## RSC1 (Chromatin structure-remodeling complex subunit RSC1), Saccharomyces cerevisiae

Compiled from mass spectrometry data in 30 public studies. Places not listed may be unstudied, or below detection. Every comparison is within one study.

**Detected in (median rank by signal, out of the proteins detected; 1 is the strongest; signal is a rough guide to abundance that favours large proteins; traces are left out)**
cultured cells: #2100 of 3900 (21 studies, middle half 1700 to 2300)

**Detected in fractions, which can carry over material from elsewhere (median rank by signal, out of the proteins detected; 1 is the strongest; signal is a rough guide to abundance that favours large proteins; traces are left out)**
cultured cells, chromatin: #320 of 4300 (2 studies, 300 to 340)

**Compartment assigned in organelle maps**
nucleus: yeast cells

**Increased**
soluble fraction of Saccharomyces cerevisiae cultures; 37 °C for 30 min then recovery at 25 °C vs 25 °C: 9.5× (n=3)
soluble fraction of Saccharomyces cerevisiae cultures; 42 °C for 30 min then recovery at 25 °C vs 25 °C: 6.7× (n=3)

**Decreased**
Saccharomyces cerevisiae chemostat cultures at dilution rate 0.2 per hour; nitrogen limitation (C/N 50) vs carbon limitation: 1.3× (n=2)
chromatin fraction of alpha-factor G1-arrested Saccharomyces cerevisiae cells; Zeocin vs untreated, in wild-type cells: 3.5× (n=3)

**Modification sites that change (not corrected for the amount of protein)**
S170 phosphorylation (P53236): Saccharomyces cerevisiae wild-type cells grown in synthetic dextrose complete medium; nitrogen starvation vs exponential growth, wild type: 2.5× lower (n=6)
S206 phosphorylation (P53236): Saccharomyces cerevisiae BY4741 cells; starvation vs exponential growth: quantified only in Exponential (n=2)
S609 phosphorylation (P53236): Saccharomyces cerevisiae wild-type cells grown in synthetic dextrose complete medium; nitrogen starvation vs exponential growth, wild type: 3.5× lower (n=6)
S631 phosphorylation (P53236): Saccharomyces cerevisiae cells grown in synthetic dextrose complete medium; rapamycin for 1 h vs untreated, in npr1 deletion cells: 1.7× higher (n=3)
S655 phosphorylation (P53236): Saccharomyces cerevisiae cells grown in SD medium; 8 days of starvation vs exponential growth, both untreated: quantified only in day 8 untreated (n=3)
S664 phosphorylation (P53236): Saccharomyces cerevisiae wild-type cells grown in synthetic dextrose complete medium; nitrogen starvation vs exponential growth, wild type: 2.6× lower (n=6)
S670 phosphorylation (P53236): Saccharomyces cerevisiae cells grown in synthetic dextrose complete medium; rapamycin for 1 h vs untreated, in npr1 deletion cells: 2.3× higher (n=3)
S670 phosphorylation (P53236): Saccharomyces cerevisiae wild-type cells grown in synthetic dextrose complete medium; nitrogen starvation vs exponential growth, wild type: 2.3× higher (n=6)